Title: Type IIx versus type IIb fibers laser-microdissected from mouse skeletal muscle

Mouse skeletal muscle sections were immunostained for myosin heavy chain isoforms, and fibers expressing MYH1 (type IIx) or MYH4 (type IIb) were cut out by laser microdissection for label-free proteomics. Both are fast-twitch types. In rodents, IIb fibers are the most glycolytic and IIx fibers sit between them and the oxidative type IIa and type I fibers.

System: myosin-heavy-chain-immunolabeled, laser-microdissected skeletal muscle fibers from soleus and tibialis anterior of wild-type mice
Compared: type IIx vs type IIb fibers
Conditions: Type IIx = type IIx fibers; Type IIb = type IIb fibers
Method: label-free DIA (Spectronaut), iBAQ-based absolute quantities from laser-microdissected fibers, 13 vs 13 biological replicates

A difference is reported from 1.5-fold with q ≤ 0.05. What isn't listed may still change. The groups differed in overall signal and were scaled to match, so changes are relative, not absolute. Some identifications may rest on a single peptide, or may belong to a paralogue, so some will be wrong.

Of 519 proteins tested, 63 were higher and 52 lower in “Type IIx” than in “Type IIb”.

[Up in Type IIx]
Etfb (Electron transfer flavoprotein subunit beta): 95x, 2/2 agree; Agpat3 (1-acyl-sn-glycerol-3-phosphate acyltransferase gamma): 19x, 3/3 agree; Got1 (Aspartate aminotransferase, cytoplasmic): 9.7x, 8/8 agree; Actr1b (Beta-centractin): 9.2x, 3/3 agree; Prdx5 (Peroxiredoxin-5, mitochondrial): 6.2x, 7/7 agree; Abcb8 (Mitochondrial potassium channel ATP-binding subunit): 5.3x, 8/10 agree; Mtco1 (Cytochrome c oxidase subunit 1): 4.6x, 6/8 agree; Afg3l2 (Mitochondrial inner membrane m-AAA protease component AFG3L2): 4.2x, 13/13 agree; Prdx3 (Thioredoxin-dependent peroxide reductase, mitochondrial): 3.6x, 10/11 agree; Mfn2 (Mitofusin-2): 3.4x, 7/7 agree; Mtx2 (Metaxin-2): 3.3x, 10/11 agree; Ndufa7 (NADH dehydrogenase [ubiquinone] 1 alpha subcomplex subunit 7): 3.3x, 9/10 agree; Timm50 (Mitochondrial import inner membrane translocase subunit TIM50): 3.3x, 6/7 agree; Mtfp1 (Mitochondrial fission process protein 1): 3.2x, 4/4 agree; Dnajc11 (DnaJ homolog subfamily C member 11): 3.1x, 11/11 agree; Sod2 (Superoxide dismutase [Mn], mitochondrial): 3x, 10/10 agree; Mccc1 (Methylcrotonoyl-CoA carboxylase subunit alpha, mitochondrial): 3x, 8/10 agree; Vcl (Vinculin): 2.9x, 9/12 agree; Lama4 (Laminin subunit alpha-4): 2.7x, 4/4 agree; Pdk4 ([Pyruvate dehydrogenase (acetyl-transferring)] kinase isozyme 4, mitochondrial): 2.7x, 7/7 agree; Tmem65 (Transmembrane protein 65): 2.6x, 13/13 agree; Mfn1 (Mitofusin-1): 2.6x, 8/8 agree; Naca (Nascent polypeptide-associated complex subunit alpha, muscle-specific form): 2.5x, 11/13 agree; Sdhc (Succinate dehydrogenase cytochrome b560 subunit, mitochondrial): 2.5x, 12/13 agree; Lmna (Prelamin-A/C): 2.4x, 12/13 agree.
Actn2 (Alpha-actinin-2): 2.3x, 13/13 agree; Ldhb (L-lactate dehydrogenase B chain): 2.3x, 8/8 agree; Myoz2 (Myozenin-2): 2.3x, 8/9 agree; Plin4 (Perilipin-4): 2.2x, 12/13 agree; Idh2 (Isocitrate dehydrogenase [NADP], mitochondrial): 2.1x, 12/13 agree; Cpt2 (Carnitine O-palmitoyltransferase 2, mitochondrial): 2.1x, 8/10 agree; Bdh1 (D-beta-hydroxybutyrate dehydrogenase, mitochondrial): 2x, 13/13 agree; Letm1 (Mitochondrial proton/calcium exchanger protein): 2x, 13/13 agree; Myom3 (Myomesin-3): 2x, 11/13 agree; Mtnd4 (NADH-ubiquinone oxidoreductase chain 4): 1.9x, 11/12 agree; Atad3a (ATPase family AAA domain-containing protein 3A): 1.9x, 13/13 agree; Atp5mf (ATP synthase F(0) complex subunit f, mitochondrial): 1.9x, 13/13 agree; Slc27a1 (Long-chain fatty acid transport protein 1): 1.8x, 12/12 agree; Acacb (Acetyl-CoA carboxylase 2): 1.8x, 8/11 agree; Micos13 (MICOS complex subunit MIC13): 1.7x, 13/13 agree; Atp5pf (ATP synthase peripheral stalk subunit F6, mitochondrial): 1.7x, 13/13 agree; Atp5me (ATP synthase F(0) complex subunit e, mitochondrial): 1.7x, 13/13 agree; Slc25a20 (Mitochondrial carnitine/acylcarnitine carrier protein): 1.7x, 13/13 agree; Cd36 (Platelet glycoprotein 4): 1.7x, 12/13 agree; Sdhb (Succinate dehydrogenase [ubiquinone] iron-sulfur subunit, mitochondrial): 1.7x, 12/13 agree; Tomm22 (Mitochondrial import receptor subunit TOM22 homolog): 1.7x, 12/13 agree; Ndufc2 (NADH dehydrogenase [ubiquinone] 1 subunit C2): 1.6x, 13/13 agree; Atp5po (ATP synthase peripheral stalk subunit OSCP, mitochondrial): 1.6x, 13/13 agree; Uqcrh (Cytochrome b-c1 complex subunit 6, mitochondrial): 1.6x, 12/13 agree; Cyc1 (Cytochrome c1, heme protein, mitochondrial): 1.6x, 13/13 agree.
Atp5pd (ATP synthase peripheral stalk subunit d, mitochondrial): 1.6x, 13/13 agree; Atp1b1 (Sodium/potassium-transporting ATPase subunit beta-1): 1.6x, 13/13 agree; Ndufb9 (NADH dehydrogenase [ubiquinone] 1 beta subcomplex subunit 9): 1.6x, 11/13 agree; Ndufs7 (NADH dehydrogenase [ubiquinone] iron-sulfur protein 7, mitochondrial): 1.6x, 11/13 agree; Ndufs1 (NADH-ubiquinone oxidoreductase 75 kDa subunit, mitochondrial): 1.6x, 13/13 agree; Coq8a (Atypical kinase COQ8A, mitochondrial): 1.6x, 12/13 agree; Atp5f1a (ATP synthase F(1) complex subunit alpha, mitochondrial): 1.5x, 10/13 agree; Cox4i1 (Cytochrome c oxidase subunit 4 isoform 1, mitochondrial): 1.5x, 12/13 agree; Ndufs8 (NADH dehydrogenase [ubiquinone] iron-sulfur protein 8, mitochondrial): 1.5x, 13/13 agree; Mb (Myoglobin): 1.5x, 12/13 agree; Atp5mk (ATP synthase F(0) complex subunit k, mitochondrial): 1.5x, 13/13 agree; Atp5pb (ATP synthase peripheral stalk subunit b, mitochondrial): 1.5x, 13/13 agree; Phb2 (Prohibitin-2): 1.5x, 12/13 agree.

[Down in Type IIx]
Atp1b2 (Sodium/potassium-transporting ATPase subunit beta-2): 9.9x, 7/7 agree; Sqor (Sulfide:quinone oxidoreductase, mitochondrial): 3.5x, 11/11 agree; Ca3 (Carbonic anhydrase 3): 3.5x, 7/7 agree; Sptbn1 (Spectrin beta chain, non-erythrocytic 1): 3.4x, 5/6 agree; Myh4 (Myosin-4): 3x, 13/13 agree; Hdac4 (Histone deacetylase 4): 2.9x, 13/13 agree; Ampd1 (AMP deaminase 1): 2.8x, 13/13 agree; Tmod1 (Tropomodulin-1): 2.7x, 13/13 agree; Mybpc2 (Myosin-binding protein C, fast-type): 2.7x, 13/13 agree; Pgm1 (Phosphoglucomutase-1): 2.2x, 13/13 agree; Rpl10a (Ribosomal protein): 2.2x, 10/13 agree; Farsb (Phenylalanine--tRNA ligase beta subunit): 2.2x, 13/13 agree; Atp2a2 (Sarcoplasmic/endoplasmic reticulum calcium ATPase 2): 2.1x, 11/13 agree; Actn3 (Alpha-actinin-3): 2.1x, 13/13 agree; Pdlim7 (PDZ and LIM domain 7, isoform CRA_f (PDZ and LIM domain protein 7) (Pdlim7 protein)): 2x, 13/13 agree; Mybph (Myosin-binding protein H): 1.9x, 12/12 agree; E9Q035 (Predicted gene 20425): 1.9x, 12/13 agree.
Mospd1 (Motile sperm domain-containing protein 1): 1.9x, 13/13 agree; Pgam2 (Phosphoglycerate mutase 2): 1.9x, 12/13 agree; Eno1 (Alpha-enolase): 1.9x, 13/13 agree; Pvalb (Parvalbumin alpha): 1.9x, 11/12 agree; Psmc5 (26S proteasome regulatory subunit 8): 1.8x, 11/13 agree; Phkb (Phosphorylase b kinase regulatory subunit beta): 1.8x, 13/13 agree; Tecr (Very-long-chain enoyl-CoA reductase): 1.8x, 13/13 agree; Ahnak (AHNAK nucleoprotein (desmoyokin)): 1.8x, 12/13 agree; Camk2a (Calcium/calmodulin-dependent protein kinase type II subunit alpha): 1.8x, 13/13 agree; Atl2 (Atlastin-2): 1.8x, 12/13 agree; Pfkm (ATP-dependent 6-phosphofructokinase, muscle type): 1.7x, 13/13 agree; Tmem38a (Trimeric intracellular cation channel type A): 1.7x, 13/13 agree; Pgrmc2 (Membrane-associated progesterone receptor component 2): 1.7x, 12/12 agree; Eef1a1 (Elongation factor 1-alpha 1): 1.6x, 11/13 agree; Myh13 (Myosin, heavy polypeptide 13, skeletal muscle): 1.6x, 13/13 agree; Rpl35a (Large ribosomal subunit protein eL33): 1.6x, 10/13 agree; Pcyox1 (Prenylcysteine oxidase 1): 1.6x, 9/11 agree.
Ddost (Dolichyl-diphosphooligosaccharide--protein glycosyltransferase 48 kDa subunit): 1.6x, 13/13 agree; Pkm (Pyruvate kinase PKM): 1.6x, 13/13 agree; Cacna2d1 (Voltage-dependent calcium channel subunit alpha-2/delta-1): 1.6x, 12/13 agree; Eprs1 (Bifunctional glutamate/proline--tRNA ligase): 1.6x, 11/13 agree; Aldoa (Fructose-bisphosphate aldolase A): 1.6x, 12/13 agree; Lrpprc (Leucine-rich PPR motif-containing protein, mitochondrial): 1.6x, 13/13 agree; Prelp (Prolargin): 1.6x, 11/12 agree; Ckm (Creatine kinase M-type): 1.6x, 12/13 agree; Vcp (Transitional endoplasmic reticulum ATPase): 1.6x, 10/13 agree; Pbxip1 (Pre-B-cell leukemia transcription factor-interacting protein 1): 1.6x, 12/13 agree; Eef1a2 (Elongation factor 1-alpha 2): 1.6x, 11/13 agree; Ech1 (Delta(3,5)-Delta(2,4)-dienoyl-CoA isomerase, mitochondrial): 1.6x, 13/13 agree; Capzb (F-actin-capping protein subunit beta): 1.6x, 13/13 agree; Gapdh (Glyceraldehyde-3-phosphate dehydrogenase): 1.6x, 13/13 agree; Rpl34 (Large ribosomal subunit protein eL34): 1.5x, 13/13 agree; Tnnc2 (Troponin C, skeletal muscle): 1.5x, 12/13 agree; Rplp1 (Large ribosomal subunit protein P1): 1.5x, 10/11 agree.
Eno3 (Beta-enolase): 1.5x, 12/13 agree.

Many mitochondrial proteins, including respiratory chain subunits, ETFB, SOD2, peroxiredoxins 3 and 5 and the mitofusins, are higher in type IIx fibers. Alpha-actinin-3, parvalbumin, MYH4 and glycolytic enzymes such as PGAM2, PGM1, ALDOA and enolase are lower. Amounts are expressed as shares of total protein, so greater mitochondrial content is expected to lower the measured share of myofibrillar proteins.